Title: Gallus gallus HMCES Abasic site processing protein HMCES [Q5ZJT1]

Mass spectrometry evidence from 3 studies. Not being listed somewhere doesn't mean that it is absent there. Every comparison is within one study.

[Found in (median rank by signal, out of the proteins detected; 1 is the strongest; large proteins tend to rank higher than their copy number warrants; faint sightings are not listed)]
- bursa of Fabricius (Gallus gallus with Reticuloendotheliosis virus); no. 990 of 5600 (1 study)
- DT40 cells; no. 2500 of 5100 (2 studies, 2300 to 2700)

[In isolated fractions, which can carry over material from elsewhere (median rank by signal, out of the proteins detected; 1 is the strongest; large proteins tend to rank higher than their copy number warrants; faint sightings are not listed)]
- DT40 cells, chromatin; no. 1100 of 4200 (1 study)